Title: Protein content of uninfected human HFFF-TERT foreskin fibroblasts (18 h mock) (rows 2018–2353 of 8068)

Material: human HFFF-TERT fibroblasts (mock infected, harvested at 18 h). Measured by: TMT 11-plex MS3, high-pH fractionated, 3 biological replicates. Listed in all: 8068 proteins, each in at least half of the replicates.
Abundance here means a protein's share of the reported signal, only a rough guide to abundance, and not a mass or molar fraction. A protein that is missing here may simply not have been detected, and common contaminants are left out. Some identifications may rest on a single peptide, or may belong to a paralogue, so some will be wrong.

gene_name	protein_id	description	share (%)
PLEKHO2	Q8TD55	Pleckstrin homology domain-containing family O member 2	0.013
CDK1	P06493	Cyclin-dependent kinase 1	0.013
MPHOSPH10	O00566	U3 small nucleolar ribonucleoprotein protein MPP10	0.013
CBX1	P83916	Chromobox protein homolog 1	0.013
TOMM40	O96008	Mitochondrial import receptor subunit TOM40 homolog	0.013
RASA1	P20936	Ras GTPase-activating protein 1	0.013
TXNDC12	O95881	Thioredoxin domain-containing protein 12	0.013
PBK	Q96KB5	Lymphokine-activated killer T-cell-originated protein kinase	0.013
RNF214	Q8ND24	RING finger protein 214	0.013
PAF1	Q8N7H5	RNA polymerase II-associated factor 1 homolog	0.013
NPC1	O15118	NPC intracellular cholesterol transporter 1	0.013
STXBP1	P61764	Syntaxin-binding protein 1	0.013
PPP1R12C	Q9BZL4	Protein phosphatase 1 regulatory subunit 12C	0.013
MAPRE2	Q15555	Microtubule-associated protein RP/EB family member 2	0.012
SPTLC2	O15270	Serine palmitoyltransferase 2	0.012
ARHGAP21	Q5T5U3	Rho GTPase-activating protein 21	0.012
TIMP3	P35625	Metalloproteinase inhibitor 3	0.012
ARFIP1	P53367	Arfaptin-1	0.012
MAP2K1	Q02750	Dual specificity mitogen-activated protein kinase kinase 1	0.012
ARL8B	Q9NVJ2	ADP-ribosylation factor-like protein 8B	0.012
SEC22B	O75396	Vesicle-trafficking protein SEC22b	0.012
RABGEF1	Q9UJ41	Rab5 GDP/GTP exchange factor	0.012
COG7	P83436	Conserved oligomeric Golgi complex subunit 7	0.012
COL2A1	P02458	Collagen alpha-1(II) chain	0.012
NECAP2	Q9NVZ3	Adaptin ear-binding coat-associated protein 2	0.012
MCMBP	Q9BTE3	Mini-chromosome maintenance complex-binding protein	0.012
MORC3	Q14149	MORC family CW-type zinc finger protein 3	0.012
SCRIB	Q14160	Protein scribble homolog	0.012
ELOA	Q14241	Elongin-A	0.012
CRKL	P46109	Crk-like protein	0.012
SYNRG	Q9UMZ2	Synergin gamma	0.012
OS9	Q13438	Protein OS-9	0.012
PTPN14	Q15678	Tyrosine-protein phosphatase non-receptor type 14	0.012
MTA1	Q13330	Metastasis-associated protein MTA1	0.012
TBL3	Q12788	Transducin beta-like protein 3	0.012
CRIM1	Q9NZV1	Cysteine-rich motor neuron 1 protein	0.012
TEX2	Q8IWB9	Testis-expressed protein 2	0.012
S100A13	Q99584	Protein S100-A13	0.012
CDK5RAP3	Q96JB5	CDK5 regulatory subunit-associated protein 3	0.012
PTPA	Q15257	Serine/threonine-protein phosphatase 2A activator	0.012
GPKOW	Q92917	G-patch domain and KOW motifs-containing protein	0.012
CNBP	P62633	CCHC-type zinc finger nucleic acid binding protein	0.012
PIK3C3	Q8NEB9	Phosphatidylinositol 3-kinase catalytic subunit type 3	0.012
DRG2	P55039	Developmentally-regulated GTP-binding protein 2	0.012
ILKAP	Q9H0C8	Integrin-linked kinase-associated serine/threonine phosphatase 2C	0.012
GPX8	Q8TED1	Probable glutathione peroxidase 8	0.012
SEH1L	Q96EE3	Nucleoporin SEH1	0.012
LIG1	P18858	DNA ligase 1	0.012
PPFIA1	Q13136	Liprin-alpha-1	0.012
RBM19	Q9Y4C8	Probable RNA-binding protein 19	0.012
HOMER3	Q9NSC5	Homer protein homolog 3	0.012
APPL1	Q9UKG1	DCC-interacting protein 13-alpha	0.012
REPS1	Q96D71	RalBP1-associated Eps domain-containing protein 1	0.012
FHIP2A	Q5W0V3	FHF complex subunit HOOK interacting protein 2A	0.012
SNAP29	O95721	Synaptosomal-associated protein 29	0.012
SLC16A3	O15427	Monocarboxylate transporter 4	0.012
KDM1A	O60341	Lysine-specific histone demethylase 1A	0.012
RPRD2	Q5VT52	Regulation of nuclear pre-mRNA domain-containing protein 2	0.012
AGO2	Q9UKV8	Protein argonaute-2	0.012
STK3	Q13188	Serine/threonine-protein kinase 3	0.012
PURA	Q00577	Transcriptional activator protein Pur-alpha	0.012
AKAP8	O43823	A-kinase anchor protein 8	0.012
SLFN5	Q08AF3	Schlafen family member 5	0.012
VTA1	Q9NP79	Vacuolar protein sorting-associated protein VTA1 homolog	0.012
PPP4R3A	Q6IN85	Serine/threonine-protein phosphatase 4 regulatory subunit 3A	0.012
RFC4	P35249	Replication factor C subunit 4	0.012
CEP55	Q53EZ4	Centrosomal protein of 55 kDa	0.012
ME2	P23368	NAD-dependent malic enzyme, mitochondrial	0.012
AGFG1	P52594	Arf-GAP domain and FG repeat-containing protein 1	0.012
RIPK1	Q13546	Receptor-interacting serine/threonine-protein kinase 1	0.012
EGLN1	Q9GZT9	Egl nine homolog 1	0.012
MON2	Q7Z3U7	Protein MON2 homolog	0.012
PGRMC1	O00264	Membrane-associated progesterone receptor component 1	0.012
WDR12	Q9GZL7	Ribosome biogenesis protein WDR12	0.012
SORBS3	O60504	Vinexin	0.012
PWP1	Q13610	Periodic tryptophan protein 1 homolog	0.012
EIF2B4	Q9UI10	Translation initiation factor eIF2B subunit delta	0.012
GOLPH3	Q9H4A6	Golgi phosphoprotein 3	0.012
FABP5	Q01469	Fatty acid-binding protein 5	0.012
HAGH	Q16775	Hydroxyacylglutathione hydrolase, mitochondrial	0.012
HSPA4L	O95757	Heat shock 70 kDa protein 4L	0.012
ACOX1	Q15067	Peroxisomal acyl-coenzyme A oxidase 1	0.012
PMPCA	Q10713	Mitochondrial-processing peptidase subunit alpha	0.012
PFDN6	O15212	Prefoldin subunit 6	0.012
EEFSEC	P57772	Selenocysteine-specific elongation factor	0.012
FAM98A	Q8NCA5	Protein FAM98A	0.012
ENSA	O43768	Alpha-endosulfine	0.012
TMX2	Q9Y320	Thioredoxin-related transmembrane protein 2	0.012
DCLK2	Q8N568	Serine/threonine-protein kinase DCLK2	0.012
CDC73	Q6P1J9	Parafibromin	0.012
RNMT	O43148	mRNA cap guanine-N(7) methyltransferase	0.012
CD248	Q9HCU0	Endosialin	0.012
PPP3R1	P63098	Calcineurin subunit B type 1	0.012
PREPL	Q4J6C6	Prolyl endopeptidase-like	0.012
QKI	Q96PU8	KH domain-containing RNA-binding protein QKI	0.012
NXN	Q6DKJ4	Nucleoredoxin	0.012
ZC3H4	Q9UPT8	Zinc finger CCCH domain-containing protein 4	0.012
PBDC1	Q9BVG4	Protein PBDC1	0.012
RTF2	Q9BY42	Replication termination factor 2	0.012
MYO10	Q9HD67	Unconventional myosin-X	0.012
BICC1	Q9H694	Protein bicaudal C homolog 1	0.012
GRPEL1	Q9HAV7	GrpE protein homolog 1, mitochondrial	0.012
CDC27	P30260	Cell division cycle protein 27 homolog	0.012
SETD2	Q9BYW2	Histone-lysine N-methyltransferase SETD2	0.012
DHX8	Q14562	ATP-dependent RNA helicase DHX8	0.012
AK3	Q9UIJ7	GTP:AMP phosphotransferase AK3, mitochondrial	0.012
CSNK2B	P67870	Casein kinase II subunit beta	0.012
MVD	P53602	Diphosphomevalonate decarboxylase	0.012
CROCC	Q5TZA2	Rootletin	0.012
INTS13	Q9NVM9	Integrator complex subunit 13	0.012
HSPBP1	Q9NZL4	Hsp70-binding protein 1	0.012
KIF3B	O15066	Kinesin-like protein KIF3B	0.012
CCDC93	Q567U6	Coiled-coil domain-containing protein 93	0.012
LNPEP	Q9UIQ6	Leucyl-cystinyl aminopeptidase	0.012
LAS1L	Q9Y4W2	Ribosomal biogenesis protein LAS1L	0.012
MRPL15	Q9P015	Large ribosomal subunit protein uL15m	0.012
IMPA1	P29218	Inositol monophosphatase 1	0.012
DAZAP1	Q96EP5	DAZ-associated protein 1	0.012
CIRBP	Q14011	Cold-inducible RNA-binding protein	0.012
AKAP11	Q9UKA4	A-kinase anchor protein 11	0.012
FLJ45252	Q6ZSR9	Uncharacterized protein FLJ45252	0.012
ARPIN	Q7Z6K5	Arpin	0.012
NIT2	Q9NQR4	Omega-amidase NIT2	0.012
NMD3	Q96D46	60S ribosomal export protein NMD3	0.012
KIRREL1	Q96J84	Kin of IRRE-like protein 1	0.012
ENG	P17813	Endoglin	0.012
EIF3K	Q9UBQ5	Eukaryotic translation initiation factor 3 subunit K	0.012
PRPS2	P11908	Ribose-phosphate pyrophosphokinase 2	0.012
CNPY2	Q9Y2B0	Protein canopy homolog 2	0.012
STAM2	O75886	Signal transducing adapter molecule 2	0.012
PRKD1	Q15139	Serine/threonine-protein kinase D1	0.012
NUMB	P49757	Protein numb homolog	0.012
RBM8A	Q9Y5S9	RNA-binding protein 8A	0.012
VPS45	Q9NRW7	Vacuolar protein sorting-associated protein 45	0.012
PPIP5K2	O43314	Inositol hexakisphosphate and diphosphoinositol-pentakisphosphate kinase 2	0.012
AKT1	P31749	RAC-alpha serine/threonine-protein kinase	0.012
SNRPGP15	A8MWD9	Putative small nuclear ribonucleoprotein G-like protein 15	0.012
PAIP1	Q9H074	Polyadenylate-binding protein-interacting protein 1	0.012
OCRL	Q01968	Inositol polyphosphate 5-phosphatase OCRL	0.012
VPS29	Q9UBQ0	Vacuolar protein sorting-associated protein 29	0.012
H1-2	P16403	Histone H1.2	0.012
WDR43	Q15061	WD repeat-containing protein 43	0.012
ANO6	Q4KMQ2	Anoctamin-6	0.012
GOLGA1	Q92805	Golgin subfamily A member 1	0.012
RBM4	Q9BWF3	RNA-binding protein 4	0.012
TSNAX	Q99598	Translin-associated protein X	0.012
TRAPPC11	Q7Z392	Trafficking protein particle complex subunit 11	0.012
NLN	Q9BYT8	Neurolysin, mitochondrial	0.012
RCN3	Q96D15	Reticulocalbin-3	0.012
TDRD7	Q8NHU6	Tudor domain-containing protein 7	0.012
CAMSAP1	Q5T5Y3	Calmodulin-regulated spectrin-associated protein 1	0.012
NAGK	Q9UJ70	N-acetyl-D-glucosamine kinase	0.012
WDR5	P61964	WD repeat-containing protein 5	0.012
FKBP5	Q13451	Peptidyl-prolyl cis-trans isomerase FKBP5	0.012
CDC16	Q13042	Cell division cycle protein 16 homolog	0.012
VPS16	Q9H269	Vacuolar protein sorting-associated protein 16 homolog	0.012
IKBKG	Q9Y6K9	NF-kappa-B essential modulator	0.012
ROBO1	Q9Y6N7	Roundabout homolog 1	0.012
TBC1D2B	Q9UPU7	TBC1 domain family member 2B	0.012
TOR1AIP2	Q8NFQ8	Torsin-1A-interacting protein 2	0.012
CDK5	Q00535	Cyclin-dependent kinase 5	0.012
FCHO2	Q0JRZ9	F-BAR domain only protein 2	0.012
PPP6C	O00743	Serine/threonine-protein phosphatase 6 catalytic subunit	0.012
UBE2I	P63279	SUMO-conjugating enzyme UBC9	0.012
PPP2CB	P62714	Serine/threonine-protein phosphatase 2A catalytic subunit beta isoform	0.012
ATP2C1	P98194	Calcium-transporting ATPase type 2C member 1	0.012
TIAL1	Q01085	Nucleolysin TIAR	0.012
TRPV2	Q9Y5S1	Transient receptor potential cation channel subfamily V member 2	0.012
LIMS2	Q7Z4I7	LIM and senescent cell antigen-like-containing domain protein 2	0.012
CFDP1	Q9UEE9	Craniofacial development protein 1	0.012
USP48	Q86UV5	Ubiquitin carboxyl-terminal hydrolase 48	0.012
TSG101	Q99816	Tumor susceptibility gene 101 protein	0.012
ATXN10	Q9UBB4	Ataxin-10	0.012
SPTBN2	O15020	Spectrin beta chain, non-erythrocytic 2	0.012
ATG16L1	Q676U5	Autophagy-related protein 16-1	0.011
XRCC1	P18887	DNA repair protein XRCC1	0.011
DHX57	Q6P158	Putative ATP-dependent RNA helicase DHX57	0.011
FGD4	Q96M96	FYVE, RhoGEF and PH domain-containing protein 4	0.011
ATP6V1H	Q9UI12	V-type proton ATPase subunit H	0.011
HINT1	P49773	Adenosine 5'-monophosphoramidase HINT1	0.011
SH2D4A	Q9H788	SH2 domain-containing protein 4A	0.011
MED12	Q93074	Mediator of RNA polymerase II transcription subunit 12	0.011
DAB2IP	Q5VWQ8	Disabled homolog 2-interacting protein	0.011
VPS39	Q96JC1	Vam6/Vps39-like protein	0.011
MCM3AP	O60318	Germinal-center associated nuclear protein	0.011
UBA3	Q8TBC4	NEDD8-activating enzyme E1 catalytic subunit	0.011
CIAPIN1	Q6FI81	Anamorsin	0.011
CTNNBL1	Q8WYA6	Beta-catenin-like protein 1	0.011
POLR1G	O15446	DNA-directed RNA polymerase I subunit RPA34	0.011
EPG5	Q9HCE0	Ectopic P granules protein 5 homolog	0.011
BTF3L4	Q96K17	Transcription factor BTF3 homolog 4	0.011
CHAMP1	Q96JM3	Chromosome alignment-maintaining phosphoprotein 1	0.011
ADI1	Q9BV57	Acireductone dioxygenase	0.011
PCID2	Q5JVF3	PCI domain-containing protein 2	0.011
ZNF598	Q86UK7	E3 ubiquitin-protein ligase ZNF598	0.011
EMC8	O43402	ER membrane protein complex subunit 8	0.011
BPNT1	O95861	3'(2'),5'-bisphosphate nucleotidase 1	0.011
GSTM2	P28161	Glutathione S-transferase Mu 2	0.011
RHEB	Q15382	GTP-binding protein Rheb	0.011
NCLN	Q969V3	BOS complex subunit NCLN	0.011
PPP4R2	Q9NY27	Serine/threonine-protein phosphatase 4 regulatory subunit 2	0.011
PANK4	Q9NVE7	4'-phosphopantetheine phosphatase	0.011
CHD1	O14646	Chromodomain-helicase-DNA-binding protein 1	0.011
MET	P08581	Hepatocyte growth factor receptor	0.011
PTGES3	Q15185	Prostaglandin E synthase 3	0.011
DNAJB12	Q9NXW2	DnaJ homolog subfamily B member 12	0.011
TRIM33	Q9UPN9	E3 ubiquitin-protein ligase TRIM33	0.011
TICAM2	Q86XR7	TIR domain-containing adapter molecule 2	0.011
PEA15	Q15121	Astrocytic phosphoprotein PEA-15	0.011
THOC5	Q13769	THO complex subunit 5	0.011
RBBP5	Q15291	Retinoblastoma-binding protein 5	0.011
ARF4	P18085	ADP-ribosylation factor 4	0.011
GPX4	P36969	Phospholipid hydroperoxide glutathione peroxidase GPX4	0.011
BSG	P35613	Basigin	0.011
ABLIM3	O94929	Actin-binding LIM protein 3	0.011
SUN1	O94901	SUN domain-containing protein 1	0.011
PHF14	O94880	PHD finger protein 14	0.011
MAGOHB	Q96A72	Protein mago nashi homolog 2	0.011
MAP4K4	O95819	Mitogen-activated protein kinase kinase kinase kinase 4	0.011
NHLRC2	Q8NBF2	NHL repeat-containing protein 2	0.011
BLVRA	P53004	Biliverdin reductase A	0.011
MFAP1	P55081	Microfibrillar-associated protein 1	0.011
STAT6	P42226	Signal transducer and activator of transcription 6	0.011
RASA3	Q14644	Ras GTPase-activating protein 3	0.011
RPS6KA3	P51812	Ribosomal protein S6 kinase alpha-3	0.011
APP	P05067	Amyloid-beta precursor protein	0.011
HLA-B	P01889	HLA class I histocompatibility antigen, B alpha chain	0.011
UBE2L3	P68036	Ubiquitin-conjugating enzyme E2 L3	0.011
SSH3	Q8TE77	Protein phosphatase Slingshot homolog 3	0.011
GNL2	Q13823	Nucleolar GTP-binding protein 2	0.011
TMX1	Q9H3N1	Thioredoxin-related transmembrane protein 1	0.011
RPL37A	P61513	Large ribosomal subunit protein eL43	0.011
TACC2	O95359	Transforming acidic coiled-coil-containing protein 2	0.011
HMGN2	P05204	Non-histone chromosomal protein HMG-17	0.011
CPPED1	Q9BRF8	Serine/threonine-protein phosphatase CPPED1	0.011
PSMD10	O75832	26S proteasome non-ATPase regulatory subunit 10	0.011
SLC12A2	P55011	Solute carrier family 12 member 2	0.011
EXOC6B	Q9Y2D4	Exocyst complex component 6B	0.011
KIF2C	Q99661	Kinesin-like protein KIF2C	0.011
CHTOP	Q9Y3Y2	Chromatin target of PRMT1 protein	0.011
CTIF	O43310	CBP80/20-dependent translation initiation factor	0.011
PPIF	P30405	Peptidyl-prolyl cis-trans isomerase F, mitochondrial	0.011
NBN	O60934	Nibrin	0.011
GTF2F2	P13984	General transcription factor IIF subunit 2	0.011
PHF6	Q8IWS0	PHD finger protein 6	0.011
NEDD1	Q8NHV4	Protein NEDD1	0.011
LACTB2	Q53H82	Endoribonuclease LACTB2	0.011
TUT7	Q5VYS8	Terminal uridylyltransferase 7	0.011
RBCK1	Q9BYM8	RanBP-type and C3HC4-type zinc finger-containing protein 1	0.011
RAC1	P63000	Ras-related C3 botulinum toxin substrate 1	0.011
CC2D1B	Q5T0F9	Coiled-coil and C2 domain-containing protein 1B	0.011
PLRG1	O43660	Pleiotropic regulator 1	0.011
PPA2	Q9H2U2	Inorganic pyrophosphatase 2, mitochondrial	0.011
ARAP1	Q96P48	Arf-GAP with Rho-GAP domain, ANK repeat and PH domain-containing protein 1	0.011
CUTA	O60888	Protein CutA	0.011
AIDA	Q96BJ3	Axin interactor, dorsalization-associated protein	0.011
SMG6	Q86US8	Telomerase-binding protein EST1A	0.011
SAP18	O00422	Histone deacetylase complex subunit SAP18	0.011
BCR	P11274	Breakpoint cluster region protein	0.011
RELCH	Q9P260	RAB11-binding protein RELCH	0.011
TBL1X	O60907	F-box-like/WD repeat-containing protein TBL1X	0.011
SGCD	Q92629	Delta-sarcoglycan	0.011
GYS1	P13807	Glycogen [starch] synthase, muscle	0.011
SEC23B	Q15437	Protein transport protein Sec23B	0.011
FCHSD1	Q86WN1	F-BAR and double SH3 domains protein 1	0.011
RPF2	Q9H7B2	Ribosome production factor 2 homolog	0.011
FAHD2B	Q6P2I3	Oxaloacetate tautomerase FAHD2B, mitochondrial	0.011
AACS	Q86V21	Acetoacetyl-CoA synthetase	0.011
RALB	P11234	Ras-related protein Ral-B	0.011
HNRNPLL	Q8WVV9	Heterogeneous nuclear ribonucleoprotein L-like	0.011
MTCL2	O94964	Microtubule cross-linking factor 2	0.011
NDUFAF2	Q8N183	NADH dehydrogenase [ubiquinone] 1 alpha subcomplex assembly factor 2	0.011
NF1	P21359	Neurofibromin	0.011
PDE12	Q6L8Q7	2',5'-phosphodiesterase 12	0.011
PIP4K2B	P78356	Phosphatidylinositol 5-phosphate 4-kinase type-2 beta	0.011
SNX18	Q96RF0	Sorting nexin-18	0.011
TAX1BP1	Q86VP1	Tax1-binding protein 1	0.011
AKT2	P31751	RAC-beta serine/threonine-protein kinase	0.011
ARPC5L	Q9BPX5	Actin-related protein 2/3 complex subunit 5-like protein	0.011
PNKP	Q96T60	Bifunctional polynucleotide phosphatase/kinase	0.011
RMDN1	Q96DB5	Regulator of microtubule dynamics protein 1	0.011
YME1L1	Q96TA2	ATP-dependent zinc metalloprotease YME1L1	0.011
KPNA2	P52292	Importin subunit alpha-1	0.011
WDR48	Q8TAF3	WD repeat-containing protein 48	0.011
NDUFB10	O96000	NADH dehydrogenase [ubiquinone] 1 beta subcomplex subunit 10	0.011
SEL1L	Q9UBV2	Protein sel-1 homolog 1	0.011
HIBCH	Q6NVY1	3-hydroxyisobutyryl-CoA hydrolase, mitochondrial	0.011
GATD3	P0DPI2	Glutamine amidotransferase-like class 1 domain-containing protein 3, mitochondrial	0.011
HNRNPH2	P55795	Heterogeneous nuclear ribonucleoprotein H2	0.011
SERF2	P84101	Small EDRK-rich factor 2	0.011
RDH11	Q8TC12	Retinol dehydrogenase 11	0.011
MAPKAPK2	P49137	MAP kinase-activated protein kinase 2	0.011
TP53BP2	Q13625	Apoptosis-stimulating of p53 protein 2	0.011
CORO7	P57737	Coronin-7	0.011
RAB34	Q9BZG1	Ras-related protein Rab-34	0.011
SNU13	P55769	NHP2-like protein 1	0.011
SRSF11	Q05519	Serine/arginine-rich splicing factor 11	0.011
SRSF10	O75494	Serine/arginine-rich splicing factor 10	0.011
PPM1F	P49593	Protein phosphatase 1F	0.011
PMM1	Q92871	Phosphomannomutase 1	0.011
ZC3HC1	Q86WB0	Zinc finger C3HC-type protein 1	0.011
GNPDA1	P46926	Glucosamine-6-phosphate deaminase 1	0.011
SHC1	P29353	SHC-transforming protein 1	0.011
CTNNA2	P26232	Catenin alpha-2	0.011
P3H4	Q92791	Endoplasmic reticulum protein SC65	0.011
GNPAT	O15228	Dihydroxyacetone phosphate acyltransferase	0.011
AK4	P27144	Adenylate kinase 4, mitochondrial	0.011
PEX14	O75381	Peroxisomal membrane protein PEX14	0.011
STING1	Q86WV6	Stimulator of interferon genes protein	0.011
WDR46	O15213	WD repeat-containing protein 46	0.011
ACTR1A	P61163	Alpha-centractin	0.011
MICU1	Q9BPX6	Calcium uptake protein 1, mitochondrial	0.011
CLCC1	Q96S66	Chloride channel CLIC-like protein 1	0.011
VPS35L	Q7Z3J2	VPS35 endosomal protein-sorting factor-like	0.011
COG4	Q9H9E3	Conserved oligomeric Golgi complex subunit 4	0.011
SORD	Q00796	Sorbitol dehydrogenase	0.011
PSME4	Q14997	Proteasome activator complex subunit 4	0.011
RECK	O95980	Reversion-inducing cysteine-rich protein with Kazal motifs	0.011
ATM	Q13315	Serine-protein kinase ATM	0.011
C1QBP	Q07021	Complement component 1 Q subcomponent-binding protein, mitochondrial	0.011
DIP2B	Q9P265	Disco-interacting protein 2 homolog B	0.011
GBA1	P04062	Lysosomal acid glucosylceramidase	0.011
SARM1	Q6SZW1	NAD(+) hydrolase SARM1	0.011
VPS11	Q9H270	Vacuolar protein sorting-associated protein 11 homolog	0.011
SMAP	O00193	Small acidic protein	0.011
CRAT	P43155	Carnitine O-acetyltransferase	0.011
MRPS22	P82650	Small ribosomal subunit protein mS22	0.011
FAF2	Q96CS3	FAS-associated factor 2	0.011
RAB8A	P61006	Ras-related protein Rab-8A	0.011
IDH3A	P50213	Isocitrate dehydrogenase [NAD] subunit alpha, mitochondrial	0.011
SMAD4	Q13485	Mothers against decapentaplegic homolog 4	0.011
PYCR2	Q96C36	Pyrroline-5-carboxylate reductase 2	0.011
CWC15	Q9P013	Spliceosome-associated protein CWC15 homolog	0.011
SLC38A10	Q9HBR0	Solute carrier family 38 member 10	0.011
FECH	P22830	Ferrochelatase, mitochondrial	0.011
COL4A2	P08572	Collagen alpha-2(IV) chain	0.011